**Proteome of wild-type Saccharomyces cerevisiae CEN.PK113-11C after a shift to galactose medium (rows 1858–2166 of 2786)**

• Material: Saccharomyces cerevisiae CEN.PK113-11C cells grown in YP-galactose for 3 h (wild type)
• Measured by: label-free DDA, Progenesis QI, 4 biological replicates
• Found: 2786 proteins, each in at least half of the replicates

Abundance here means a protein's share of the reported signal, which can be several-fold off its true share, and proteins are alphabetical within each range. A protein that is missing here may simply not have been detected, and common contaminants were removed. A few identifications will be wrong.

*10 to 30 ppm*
gene,protein name
AtISA2,A. thaliana isoamylase 2_At1g03310_Golden gate construct
CENPK1137D_1007,Small ribosomal subunit protein bS6m
CENPK1137D_1008,Did4p
CENPK1137D_1018,Rsc4p
CENPK1137D_1035,Rpc37p
CENPK1137D_1039,Sap190p
CENPK1137D_1051,Uth1p
CENPK1137D_1065,tRNA (uracil(54)-C(5))-methyltransferase
CENPK1137D_1070,Utp30p
CENPK1137D_1072,Transcription initiation factor IIE subunit beta
CENPK1137D_1078,Trafficking protein particle complex subunit BET3
CENPK1137D_1080,threonine--tRNA ligase
CENPK1137D_1083,Sis2p
CENPK1137D_1090,ribonuclease Z
CENPK1137D_1094,Nup133p
CENPK1137D_1108,Mlp1p
CENPK1137D_1123,YKL187C-like protein
CENPK1137D_1145,GPI ethanolamine phosphate transferase 1
CENPK1137D_1156,ATP-dependent (S)-NAD(P)H-hydrate dehydratase
CENPK1137D_1172,AP complex subunit beta
CENPK1137D_1200,Glutamate--cysteine ligase
CENPK1137D_1215,tRNA ligase
CENPK1137D_1239,Nup82p
CENPK1137D_1260,Mhp1p
CENPK1137D_1263,Nup192p
CENPK1137D_1266,Sorting nexin-4
CENPK1137D_127,pyridoxal 5'-phosphate synthase (glutamine hydrolyzing)
CENPK1137D_1284,Ecm25p
CENPK1137D_1308,Signal peptidase complex subunit 1
CENPK1137D_1318,Pho90p
CENPK1137D_1378,Guanine nucleotide-binding protein subunit gamma
CENPK1137D_14,Trm9p
CENPK1137D_1405,Carboxymuconolactone decarboxylase-like domain-containing protein
CENPK1137D_1455,Pfd1p
CENPK1137D_1459,Swi3p
CENPK1137D_1468,Serine/threonine-protein kinase HAL5
CENPK1137D_1480,Amidohydrolase-related domain-containing protein
CENPK1137D_1580,Apm1p
CENPK1137D_1587,Pex25p
CENPK1137D_1589,Gde1p
CENPK1137D_1595,Syh1p
CENPK1137D_162,YMR130Wp-like protein
CENPK1137D_1700,Histone acetyltransferase type B catalytic subunit
CENPK1137D_1733,Rhomboid-type serine protease 2
CENPK1137D_1734,Sro7p
CENPK1137D_1741,Tip41p
CENPK1137D_1745,Schlafen group 3-like DNA/RNA helicase domain-containing protein
CENPK1137D_1766,Isa2p
CENPK1137D_1784,Transcription initiation factor IIB
CENPK1137D_1792,PX domain-containing protein
CENPK1137D_1805,Multiple RNA-binding domain-containing protein 1
CENPK1137D_1817,Copper transport protein
CENPK1137D_1823,Nat3p
CENPK1137D_1828,Ctf4p
CENPK1137D_1836,Noc4p
CENPK1137D_1846,Pin3p
CENPK1137D_185,Nup53p
CENPK1137D_1852,Serine/threonine-protein kinase BUR1
CENPK1137D_1872,Aos1p
CENPK1137D_1882,Ski3p
CENPK1137D_1917,Protein-lysine N-methyltransferase
CENPK1137D_1926,Smr domain-containing protein
CENPK1137D_194,Hlj1p
CENPK1137D_1945,Rtt10p
CENPK1137D_2004,Dcp1p
CENPK1137D_2025,U three protein 23
CENPK1137D_2042,Uncharacterized protein
CENPK1137D_2059,Nop8p
CENPK1137D_206,Ddr48p
CENPK1137D_2068,5'-3' exoribonuclease
CENPK1137D_2076,Sgt1p
CENPK1137D_2088,Vps5p
CENPK1137D_2104,"Acetylornithine aminotransferase, mitochondrial"
CENPK1137D_2133,Trs33p
CENPK1137D_2151,Vacuolar protein sorting-associated protein 17
CENPK1137D_2155,Rup1p
CENPK1137D_2157,Arp8p
CENPK1137D_2160,Thiamine pyrophosphokinase
CENPK1137D_223,Cox14p
CENPK1137D_2234,Replication factor C subunit 1
CENPK1137D_2238,[acyl-carrier-protein] S-malonyltransferase
CENPK1137D_2273,Cell division control protein 31
CENPK1137D_2298,Broad-specificity phosphatase YOR283W
CENPK1137D_2320,Carbamoyl phosphate synthase arginine-specific small chain
CENPK1137D_2333,Cot1p
CENPK1137D_2362,Pyruvate kinase
CENPK1137D_2385,Rab proteins geranylgeranyltransferase component A
CENPK1137D_2460,Mam3p
CENPK1137D_2472,Vid27p
CENPK1137D_2485,Whi3p
CENPK1137D_2518,Ribosome assembly protein 1
CENPK1137D_2524,mRNA stability protein
CENPK1137D_2530,DNA-directed RNA polymerase III subunit
CENPK1137D_2533,Lsm7p
CENPK1137D_2579,Putative tyrosine-protein phosphatase OCA1
CENPK1137D_2591,Tcb2p
CENPK1137D_2606,Lysine--tRNA ligase
CENPK1137D_2620,Arp5p
CENPK1137D_2656,Histone deacetylase
CENPK1137D_267,Mitochondrial transcription factor 1
CENPK1137D_268,Vps9p
CENPK1137D_2680,Vacuolar protein sorting-associated protein 27
CENPK1137D_2683,Autophagy-related protein 3
CENPK1137D_2706,Uncharacterized protein
CENPK1137D_2707,Mannosyltransferase
CENPK1137D_2710,Ubiquitin-like modifier HUB1
CENPK1137D_2711,aminodeoxychorismate synthase
CENPK1137D_2718,ATP-dependent RNA helicase
CENPK1137D_276,Taf9p
CENPK1137D_2760,Delta(14)-sterol reductase
CENPK1137D_2783,Folic acid synthesis protein FOL1
CENPK1137D_2785,Fig4p
CENPK1137D_288,E3 ubiquitin-protein ligase listerin
CENPK1137D_2890,Decapping nuclease
CENPK1137D_2891,Gup1p
CENPK1137D_2893,MINDY deubiquitinase domain-containing protein
CENPK1137D_2906,NAD(+) diphosphatase
CENPK1137D_2909,RNA helicase
CENPK1137D_2912,Rtf1p
CENPK1137D_2931,NAD-dependent epimerase/dehydratase domain-containing protein
CENPK1137D_2955,Kap122p
CENPK1137D_2958,Puf4p
CENPK1137D_2980,Stf2p
CENPK1137D_2988,Pyridoxamine 5'-phosphate oxidase Alr4036 family FMN-binding domain-containing protein
CENPK1137D_2992,Uncharacterized protein
CENPK1137D_2996,Msp1p
CENPK1137D_2999,AB hydrolase-1 domain-containing protein
CENPK1137D_3030,Transcription elongation factor SPT4
CENPK1137D_3062,Rrp46p
CENPK1137D_3080,LYC1 C-terminal domain-containing protein
CENPK1137D_3084,Uncharacterized protein
CENPK1137D_3104,Lsb1p
CENPK1137D_3117,Ras-related protein RSR1
CENPK1137D_3121,Pti1p
CENPK1137D_3167,Fra2p
CENPK1137D_317,Bul1p
CENPK1137D_319,RNA polymerase II subunit A C-terminal domain phosphatase
CENPK1137D_3212,Protein SDA1
CENPK1137D_322,Cat8p
CENPK1137D_3228,Apl6p
CENPK1137D_323,Rpm2p
CENPK1137D_3236,Yta7p
CENPK1137D_3262,DNA helicase
CENPK1137D_3273,Protein phosphatase PP2A regulatory subunit B
CENPK1137D_3278,D-isomer specific 2-hydroxyacid dehydrogenase NAD-binding domain-containing protein
CENPK1137D_328,Ngl2p
CENPK1137D_3281,Gts1p
CENPK1137D_3302,YGL159Wp-like protein
CENPK1137D_3308,Peroxisomal membrane protein PEX14
CENPK1137D_3347,CBK1 kinase activator protein MOB2
CENPK1137D_3360,Bud27p
CENPK1137D_3366,Glucosamine 6-phosphate N-acetyltransferase
CENPK1137D_3381,tRNA pseudouridine synthase
CENPK1137D_3398,Glycogen [starch] synthase
CENPK1137D_3399,Uncharacterized protein
CENPK1137D_3400,Inhibitor of glycogen debranching 1
CENPK1137D_3408,Histidinol-phosphatase
CENPK1137D_3434,YER034Wp-like protein
CENPK1137D_349,ubiquitinyl hydrolase 1
CENPK1137D_3492,U three protein 7
CENPK1137D_350,Scw10p
CENPK1137D_3520,Gle2p
CENPK1137D_3527,Hat2p
CENPK1137D_3535,non-specific serine/threonine protein kinase
CENPK1137D_3572,Afg1p
CENPK1137D_3574,Bur6p
CENPK1137D_358,Elp6p
CENPK1137D_3633,Gea2p
CENPK1137D_3648,YEL007Wp-like protein
CENPK1137D_3657,Nucleolar protein 16
CENPK1137D_3670,Protoporphyrinogen oxidase
CENPK1137D_3672,Bim1p
CENPK1137D_3710,GTPase-activating protein GYP7
CENPK1137D_3724,DNA polymerase
CENPK1137D_3725,Dun1p
CENPK1137D_3737,Asm4p
CENPK1137D_3763,SYO1-like TPR repeats domain-containing protein
CENPK1137D_381,Conserved oligomeric Golgi complex subunit 8
CENPK1137D_3842,D-tyrosyl-tRNA(Tyr) deacylase
CENPK1137D_3849,Reg1p
CENPK1137D_386,Endoplasmic reticulum-Golgi intermediate compartment protein
CENPK1137D_3868,Vms1p
CENPK1137D_3888,Dos2p
CENPK1137D_3938,Tma64p
CENPK1137D_3944,DNA polymerase epsilon subunit D
CENPK1137D_3968,Mkc7p
CENPK1137D_3969,TBP-associated factor 12
CENPK1137D_3978,Rpa14p
CENPK1137D_3983,Nbp2p
CENPK1137D_4008,Reticulon-like protein
CENPK1137D_4060,Riboflavin kinase
CENPK1137D_4069,Mnn10p
CENPK1137D_4093,"Tryptophan--tRNA ligase, mitochondrial"
CENPK1137D_4102,Exosome complex component RRP45
CENPK1137D_4120,Sur2p
CENPK1137D_4158,Ubx5p
CENPK1137D_4163,Msn5p
CENPK1137D_421,Ndc1p
CENPK1137D_4217,Sac7p
CENPK1137D_4232,DNA-directed RNA polymerase subunit
CENPK1137D_4240,Rrp17p
CENPK1137D_4268,adenine phosphoribosyltransferase
CENPK1137D_4278,Endopolyphosphatase
CENPK1137D_4289,Large ribosomal subunit protein mL40
CENPK1137D_430,Stu2p
CENPK1137D_4302,YDR476C-like protein
CENPK1137D_4308,Par32p
CENPK1137D_4333,Psp1p
CENPK1137D_4335,non-specific serine/threonine protein kinase
CENPK1137D_4345,protein disulfide-isomerase
CENPK1137D_4371,DNA ligase
CENPK1137D_4372,Ent1p
CENPK1137D_4382,Rpc53p
CENPK1137D_4384,Nop14p
CENPK1137D_4389,YDL144Cp-like protein
CENPK1137D_4392,Bpl1p
CENPK1137D_4409,Pwp2p
CENPK1137D_4434,Csm1p
CENPK1137D_4437,YCR090C-like protein
CENPK1137D_4444,Protein PBN1
CENPK1137D_4468,Rrp7p
CENPK1137D_452,Signal peptidase subunit 3
CENPK1137D_4541,Mal21p
CENPK1137D_4549,Rcr1p
CENPK1137D_4567,ADP-ribose 1''-phosphate phosphatase
CENPK1137D_4585,Very long-chain fatty acid transport protein
CENPK1137D_4586,Cst26p
CENPK1137D_4603,Akl1p
CENPK1137D_4614,Tat1p
CENPK1137D_4619,Peptide hydrolase
CENPK1137D_4657,Chitobiosyldiphosphodolichol beta-mannosyltransferase
CENPK1137D_4683,Cyclin-dependent kinases regulatory subunit
CENPK1137D_4705,Cns1p
CENPK1137D_4721,Nup170p
CENPK1137D_4726,Smy2p
CENPK1137D_4731,Fzo1p
CENPK1137D_4744,Rim2p
CENPK1137D_4752,Bem1p
CENPK1137D_4756,DNA helicase
CENPK1137D_4758,AB hydrolase-1 domain-containing protein
CENPK1137D_4760,Fth1p
CENPK1137D_477,Xdj1p
CENPK1137D_4781,Mcx1p
CENPK1137D_4783,Glucosidase II subunit alpha
CENPK1137D_4831,Ubx7p
CENPK1137D_4863,COX assembly mitochondrial protein
CENPK1137D_4886,AP-2 complex subunit alpha
CENPK1137D_4888,DNA polymerase alpha subunit B
CENPK1137D_4903,DNA helicase
CENPK1137D_4923,Utp20p
CENPK1137D_4960,Ecm1p
CENPK1137D_4961,CCR4-Not complex 3'-5'-exoribonuclease subunit Ccr4
CENPK1137D_4963,DNA helicase
CENPK1137D_501,Avl9p
CENPK1137D_5039,1-(5-phosphoribosyl)-5-[(5-phosphoribosylamino)methylideneamino] imidazole-4-carboxamide isomerase
CENPK1137D_5053,Faa3p
CENPK1137D_5056,Probable 26S proteasome regulatory subunit p27
CENPK1137D_5058,Eps1p
CENPK1137D_5084,Mrs1p
CENPK1137D_5129,MMS19 nucleotide excision repair protein
CENPK1137D_5149,protein-histidine N-methyltransferase
CENPK1137D_5153,Pfk26p
CENPK1137D_5157,2-(3-amino-3-carboxypropyl)histidine synthase subunit 1
CENPK1137D_5169,U3 small nucleolar RNA-associated protein 25
CENPK1137D_5202,Vacuolar ATPase assembly protein VMA22
CENPK1137D_5204,Rpp1p
CENPK1137D_527,Diphthine--ammonia ligase
CENPK1137D_531,Spe4p
CENPK1137D_5359,Serine/threonine-protein kinase SCH9
CENPK1137D_5372,Obg-like ATPase homolog
CENPK1137D_5374,Otu2p
CENPK1137D_5383,Serine/threonine-protein kinase STE20
CENPK1137D_5396,Guanine nucleotide-binding protein alpha-1 subunit
CENPK1137D_540,Vacuolar protein sorting-associated protein
CENPK1137D_59,Tap42p
CENPK1137D_590,Tubulin gamma chain
CENPK1137D_60,Far8p
CENPK1137D_614,Octanoyltransferase
CENPK1137D_627,ABC1 atypical kinase-like domain-containing protein
CENPK1137D_649,DNA helicase
CENPK1137D_654,Endoribonuclease YSH1
CENPK1137D_700,Nicotinamide-nucleotide adenylyltransferase
CENPK1137D_708,Vrp1p
CENPK1137D_716,Spa2p
CENPK1137D_73,Ara2p
CENPK1137D_755,Vac14p
CENPK1137D_775,tRNA-dihydrouridine synthase
CENPK1137D_804,Tsr2p
CENPK1137D_88,Sam37p
CENPK1137D_882,Rsc58p
CENPK1137D_883,Smf3p
CENPK1137D_89,mRNA 3'-end-processing protein RNA14
CENPK1137D_906,Cwp1p
CENPK1137D_911,CRAL-TRIO domain-containing protein
CENPK1137D_937,Nup100p
CENPK1137D_961,"Mannan endo-1,6-alpha-mannosidase"
CENPK1137D_974,Ixr1p
CENPK1137D_986,Protein farnesyltransferase/geranylgeranyltransferase type-1 subunit alpha
CENPK1137D_997,HECT-type E3 ubiquitin transferase
CIA1,Probable cytosolic iron-sulfur protein assembly protein 1
CLP1,mRNA cleavage and polyadenylation factor CLP1
COQ2,"4-hydroxybenzoate polyprenyltransferase, mitochondrial"
KAE1,tRNA N6-adenosine threonylcarbamoyltransferase
MAL11,General alpha-glucoside permease
MED4,Mediator of RNA polymerase II transcription subunit 4
MEF2,"Ribosome-releasing factor 2, mitochondrial"
RAD27,Flap endonuclease 1
SHE3,SWI5-dependent HO expression protein 3
TRM5,tRNA (guanine(37)-N1)-methyltransferase